== KIF3A (Kinesin-like protein KIF3A) in Homo sapiens (entries 1 to 207 of 415) ==

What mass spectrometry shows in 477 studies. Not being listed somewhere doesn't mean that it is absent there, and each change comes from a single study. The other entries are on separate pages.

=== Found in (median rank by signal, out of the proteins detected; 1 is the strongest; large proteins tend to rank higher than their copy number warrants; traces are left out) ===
• prefrontal cortex  no. 680 of 8500 (1 study)
• soleus muscle  no. 610 of 5800 (1 study)
• testis  no. 720 of 5700 (1 study)
• iPSC-derived neural cells  no. 1500 of 8300 (1 study)
• urothelial cells  no. 1500 of 7500 (1 study)
• iPSC-derived neuronal cells  no. 1600 of 7600 (1 study)
• CA1 region of hippocampus  no. 1400 of 5300 (1 study)
• RC-K8 cells  no. 1700 of 7800 (1 study)
• CHME3 cells  no. 1200 of 3800 (1 study)
• colorectal tumor  no. 1800 of 8000 (2 studies, 350 to 3200)
• hippocampal graft (Homo sapiens with Mus musculus)  no. 1700 of 7600 (1 study)
• urothelial cells (Homo sapiens with BK polyomavirus)  no. 1800 of 7500 (1 study)
• COR-L24 cells  no. 1900 of 8500 (1 study)
• Purkinje cells  no. 1200 of 3400 (1 study)
• iPSC-derived dopaminergic neurons  no. 2100 of 8800 (1 study)
• cortical organoids  no. 1500 of 4900 (4 studies, 1400 to 1800)
• pluripotent stem cell-derived neurons  no. 1400 of 4100 (1 study)
• cancer cell lines  no. 1900 of 6900 (2 studies, 1200 to 2600)
• HaCaT cells (Homo sapiens with Human alphaherpesvirus 1)  no. 1700 of 5800 (1 study)
• iPSC-derived neurons  no. 1900 of 6800 (4 studies, 1400 to 3000)
• entorhinal cortex  no. 1600 of 4800 (1 study)
• cervical squamous cell carcinoma cells  no. 1800 of 6300 (1 study)
• Flp-In 293 cells  no. 2000 of 7700 (1 study)
• perirhinal cortex  no. 1700 of 4900 (1 study)
• embryoid bodies  no. 2000 of 7200 (1 study)
• cerebral cortex  no. 1800 of 5500 (5 studies, 1300 to 4200)
• GSC456 glioblastoma stem cells  no. 2100 of 7000 (1 study)
• pancreatic neuroendocrine neoplasm  no. 2100 of 7000 (1 study)
• renal proximal tubular epithelial cells  no. 2200 of 7500 (1 study)
• premotor cortex  no. 1600 of 3700 (1 study)
• hippocampus  no. 1700 of 4200 (3 studies, 1200 to 2500)
• white matter  no. 2200 of 6900 (1 study)
• OVCAR-8 cells  no. 2100 of 6300 (2 studies, 1700 to 2500)
• induced neurons  no. 2000 of 5900 (5 studies, 1600 to 2500)
• renal proximal tubular epithelial cells (Homo sapiens with BK polyomavirus)  no. 2300 of 7500 (1 study)
• SNU-423 cells  no. 2200 of 6600 (1 study)
• OCI-Ly1 cells  no. 2400 of 7900 (1 study)
• coronary artery smooth muscle cells  no. 1700 of 4000 (1 study)
• temporal cortex  no. 1900 of 4800 (2 studies, 1600 to 2200)
• skeletal muscle fibers  no. 1400 of 2400 (1 study)
• middle temporal gyrus  no. 1600 of 3200 (1 study)
• trophectoderm-like cells  no. 2600 of 8600 (1 study)
• KM12L4a cells  no. 2100 of 5600 (1 study)
• sensorimotor cortex  no. 1600 of 3200 (1 study)
• foreskin fibroblasts  no. 2400 of 7200 (1 study)
• bronchoalveolar lavage fluid  no. 2000 of 4600 (1 study)
• telencephalic organoids  no. 2200 of 5900 (1 study)
• MCF7 and T47D cells  no. 2500 of 7400 (1 study)
• Hs 578T cells  no. 2200 of 5500 (1 study)
• MO3.13 cells  no. 1300 of 2000 (1 study)
• kidney cortex  no. 2300 of 6200 (1 study)
• midbrain organoids  no. 2000 of 4400 (2 studies, 1400 to 2500)
• fibroblasts (Homo sapiens with human cytomegalovirus)  no. 2400 of 6600 (1 study)
• SK-MEL-28 cells  no. 3100 of 11000 (1 study)
• dorsolateral prefrontal cortex  no. 1600 of 2800 (1 study)
• prostate cancer organoids  no. 2500 of 7100 (1 study)
• Ramos cells  no. 2200 of 5500 (4 studies, 1600 to 2300)
• BT-20 cells  no. 2700 of 8100 (1 study)
• mesangial cells  no. 2500 of 6800 (1 study)
• 451Lu cells  no. 1900 of 4000 (1 study)
• iPSC-derived cortical neurons  no. 2300 of 5500 (2 studies, 860 to 3700)
• SNU-C5 cells (Homo sapiens with Escherichia coli)  no. 2900 of 9100 (1 study)
• cortical neurons  no. 1400 of 2200 (1 study)
• NCI-H929 cells  no. 2900 of 8500 (1 study)
• substantia nigra  no. 2200 of 5000 (2 studies, 2100 to 2300)
• SH-SY5Y cells  no. 2800 of 8000 (10 studies, middle half 2700 to 3600)
• TT cells  no. 2800 of 8100 (1 study)
• DAOY cells  no. 2600 of 7000 (1 study)
• T cells  no. 2200 of 4800 (4 studies, 1800 to 3300)
• medulloblastoma tumor  no. 2900 of 8300 (1 study)
• BT-549 cells  no. 2700 of 7200 (2 studies, 1800 to 3500)
• embryonic stem cells  no. 3100 of 9300 (2 studies, 3000 to 3200)
• cultured breast cell line  no. 2700 of 6900 (1 study)
• iPSC-derived astrocytes  no. 2600 of 6900 (3 studies, 2200 to 3600)
• BE(2)-C cells  no. 2800 of 7400 (1 study)
• cerebral organoids  no. 2600 of 6500 (6 studies, 1200 to 3400)
• dentate gyrus  no. 2300 of 4900 (1 study)
• SNU-C5 cells  no. 2900 of 8000 (1 study)
• bone marrow mesenchymal stem cells  no. 2800 of 7100 (1 study)
• NALM-6 cells  no. 3000 of 8100 (1 study)
• MD55A3 cells  no. 2900 of 7700 (1 study)
• HFFF-TERT fibroblasts (Homo sapiens with human cytomegalovirus)  no. 2800 of 7300 (1 study)
• RKO cells  no. 2800 of 7000 (5 studies, 1500 to 3600)
• neurons  no. 2500 of 5800 (1 study)
• kidney tubular epithelial cells  no. 3200 of 9200 (1 study)
• osteoblasts  no. 2800 of 7100 (1 study)
• neuroepithelial stem cells  no. 1900 of 3200 (1 study)
• Jurkat cells  no. 2700 of 6500 (14 studies, middle half 2100 to 3800)
• iPSC-derived midbrain dopaminergic neurons  no. 2800 of 6800 (2 studies, 2300 to 3400)
• brain  no. 2400 of 5100 (3 studies, 1600 to 2500)
• osteosarcoma cells  no. 2900 of 7100 (1 study)
• K029A cells  no. 2800 of 6600 (1 study)
• ARPE-19 cells  no. 3100 of 8300 (1 study)
• medulloblastoma  no. 3000 of 7700 (2 studies, 2800 to 3200)
• fibroblasts  no. 2700 of 6000 (2 studies, 2300 to 3100)
• HPNE cells  no. 2500 of 4900 (1 study)
• Ewing sarcoma cells  no. 3000 of 7300 (1 study)
• olfactory bulb  no. 1900 of 3000 (2 studies, 1900 to 2000)
• giant cell tumor of bone cells  no. 3000 of 7000 (1 study)
• MEL202 R625G-DEG cells  no. 3200 of 7900 (1 study)
• frontal cortex  no. 2200 of 3700 (3 studies, 1600 to 3000)
• sperm  no. 2900 of 6800 (2 studies, 2100 to 3700)
• Flp-In T-REx 293 cells  no. 3300 of 8300 (1 study)
• U2OS cells  no. 2900 of 6700 (11 studies, middle half 2600 to 3700)
• valve interstitial cells  no. 3100 of 7600 (1 study)
• BLM cells  no. 3200 of 7700 (1 study)
• LS1034 cells  no. 3200 of 7900 (1 study)
• glioma stem cells  no. 3300 of 8500 (2 studies, 2400 to 4200)
• double-positive cells  no. 2700 of 5800 (1 study)
• luminal progenitor cells  no. 2800 of 5800 (1 study)
• SNU-387 cells  no. 2900 of 6300 (2 studies, 1100 to 4600)
• EA.hy926 cells  no. 3200 of 7900 (2 studies, 2700 to 3800)
• Caco-2 cells  no. 2800 of 6000 (4 studies, 2600 to 3700)
• cerebellum  no. 2200 of 3500 (2 studies, 2000 to 2300)
• GAMG cells  no. 3000 of 7000 (2 studies, 2600 to 3500)
• AC16 cells  no. 2900 of 6500 (2 studies, 2400 to 3500)
• Hep3B2.1-7 cells  no. 3000 of 6600 (1 study)
• LM2 cells  no. 3200 of 7400 (1 study)
• fibroblasts (Homo sapiens with Murine respirovirus)  no. 3200 of 7300 (1 study)
• melanoma  no. 3200 of 7400 (2 studies, 1500 to 4900)
• H1299 cells  no. 3200 of 7500 (2 studies, 2800 to 3700)
• HAP1 cells  no. 3200 of 7200 (8 studies, middle half 3000 to 3700)
• neural stem cells  no. 3400 of 8400 (2 studies)
• NCI-H1975 cells  no. 3300 of 7900 (1 study)
• cancer-associated fibroblasts  no. 3000 of 6400 (1 study)
• differentiated neurons  no. 2100 of 3200 (1 study)
• NB1 cells  no. 3400 of 8300 (2 studies, 2700 to 4200)
• nasal epithelium ALI culture  no. 2500 of 4300 (1 study)
• SKOV3-IP1 cells  no. 3000 of 6300 (1 study)
• WM239A cells  no. 3200 of 7200 (1 study)
• HFFF2 cells (Homo sapiens with Human betaherpesvirus 5)  no. 3100 of 6800 (1 study)
• HEK293T cells  no. 3200 of 7100 (21 studies, middle half 2500 to 3700)
• glioblastoma cells  no. 3300 of 7200 (3 studies, 2700 to 3800)
• cultured cancer cells  no. 3500 of 8300 (1 study)
• HFFF-TERT fibroblasts (Homo sapiens with Human betaherpesvirus 5)  no. 3200 of 7000 (2 studies, 3000 to 3500)
• temporal lobe  no. 2400 of 3800 (1 study)
• nasal epithelium ALI culture (Homo sapiens with Severe acute respiratory syndrome coronavirus 2)  no. 2600 of 4300 (1 study)
• SW1990 cells  no. 3300 of 7000 (1 study)
• PANC-1 cells  no. 3300 of 7200 (4 studies, 2000 to 3600)
• LS180 cells  no. 4100 of 11000 (1 study)
• Caco-2 cells (Homo sapiens with Severe acute respiratory syndrome coronavirus 2)  no. 3100 of 6100 (2 studies, 2500 to 3700)
• NCI-H2030 cells  no. 3100 of 6200 (1 study)
• HMy2.C1R cells  no. 3500 of 7700 (1 study)
• U251 cells  no. 3200 of 6600 (2 studies, 3000 to 3400)
• A375 cells  no. 3200 of 6400 (8 studies, middle half 2900 to 3600)
• iPSC-derived retinal pigment epithelium  no. 3500 of 7600 (1 study)
• lymphoma cell lines  no. 3900 of 9100 (1 study)
• MDA-MB-231 cells  no. 3200 of 6200 (15 studies, middle half 2300 to 3800)
• skin fibroblasts  no. 3500 of 7300 (2 studies, 3300 to 3700)
• SK-OV-3 cells  no. 2700 of 4400 (2 studies)
• SW1463 cells  no. 3800 of 8600 (1 study)
• T24 cells  no. 3600 of 7700 (2 studies, 2800 to 4400)
• iPSC-derived astrocytes (Homo sapiens with JC polyomavirus)  no. 3600 of 7600 (1 study)
• KBM-7 cells  no. 3600 of 7500 (1 study)
• Merkel cell carcinoma xenograft tumor (Homo sapiens with Mus musculus)  no. 4200 of 11000 (1 study)
• MM.1S cells  no. 3600 of 7600 (2 studies, 2500 to 4700)
• SK-N-BE(2) cells  no. 3600 of 7600 (1 study)
• HFFF2 cells  no. 3400 of 6700 (1 study)
• mammary epithelial and breast cancer cell lines  no. 2700 of 4300 (1 study)
• patient-derived glioblastoma cells  no. 2600 of 4100 (1 study)
• SCaBER cells  no. 3000 of 5400 (1 study)
• HEK293 cells  no. 3500 of 7100 (26 studies, middle half 2700 to 4000)
• AsPC-1 cells  no. 3400 of 6700 (1 study)
• pancreatic cancer cells  no. 3500 of 7000 (2 studies)
• MIA PaCa-2 cells  no. 3300 of 6500 (6 studies, 2500 to 4700)
• Ewing sarcoma xenograft tumors (Homo sapiens with Mus musculus)  no. 3100 of 5600 (1 study)
• MOLT-4 cells  no. 3100 of 5600 (2 studies, 3000 to 3300)
• VCaP cells  no. 3500 of 7100 (1 study)
• NBL-S cells  no. 2600 of 3900 (1 study)
• PSN1 cells  no. 4000 of 8900 (1 study)
• brain organoids (Homo sapiens with Oropouche virus)  no. 3100 of 5200 (1 study)
• KM12 cells  no. 3100 of 5500 (2 studies, 2400 to 3900)
• HMC3 cells  no. 3800 of 8200 (1 study)
• trophoblast stem cells  no. 2800 of 4400 (1 study)
• neural progenitor cells  no. 3600 of 7300 (3 studies, 3200 to 3800)
• bronchial epithelial cells (Homo sapiens with Severe acute respiratory syndrome coronavirus 2)  no. 3100 of 5400 (1 study)
• HUVEC-CS cells  no. 3300 of 5900 (1 study)
• N/TERT keratinocytes  no. 2900 of 4700 (1 study)
• U-87 MG cells  no. 3800 of 7900 (2 studies, 3600 to 4000)
• kidney  no. 3400 of 6400 (1 study)
• Panc 10.05 cells  no. 3200 of 5500 (1 study)
• MCF10A cells  no. 3700 of 7300 (4 studies, 2600 to 4900)
• A431 cells  no. 3800 of 7900 (1 study)
• SW480 cells  no. 3700 of 7400 (6 studies, 2700 to 4300)
• SaOS-2 cells  no. 3600 of 7000 (1 study)
• PNT1A cells  no. 3100 of 5300 (1 study)
• OVCAR-3 cells  no. 4000 of 8700 (2 studies, 3700 to 4300)
• A549 cells (Homo sapiens with Human adenovirus C serotype 5)  no. 3200 of 5600 (1 study)
• pancreatic islets  no. 3600 of 6900 (1 study)
• 1BR3-hTERT cells  no. 3700 of 7400 (1 study)
• LNCaP AI cells  no. 3600 of 6700 (1 study)
• Calu-3 cells (Homo sapiens with Severe acute respiratory syndrome coronavirus 2)  no. 3800 of 7400 (3 studies, 2700 to 4600)
• choroid plexus organoids  no. 3500 of 6300 (1 study)
• QBI-293 cells  no. 3700 of 7000 (1 study)
• A-498 cells  no. 3800 of 7400 (1 study)
• NCI-H660 cells  no. 4300 of 9500 (1 study)
• dermal microvascular endothelial cells  no. 3600 of 6700 (2 studies, 3300 to 3900)
• A1847 cells  no. 2900 of 4400 (1 study)
• A549-ACE2 cells (Homo sapiens with Severe acute respiratory syndrome coronavirus 2)  no. 3500 of 6300 (1 study)
• A549 cells  no. 3800 of 7400 (16 studies, middle half 3200 to 4100)
• bronchial epithelial cells (Homo sapiens with Severe acute respiratory syndrome-related coronavirus)  no. 3200 of 5400 (1 study)
• Capan-2 cells  no. 3100 of 4900 (1 study)
• kidney tubules  no. 3100 of 5000 (1 study)
• OECM-1 cells  no. 3700 of 6700 (1 study)
• HPAF-II cells  no. 3200 of 4900 (1 study)
• T47D cells  no. 3500 of 5900 (3 studies, 3000 to 4000)
• Ishikawa cells  no. 3700 of 6800 (1 study)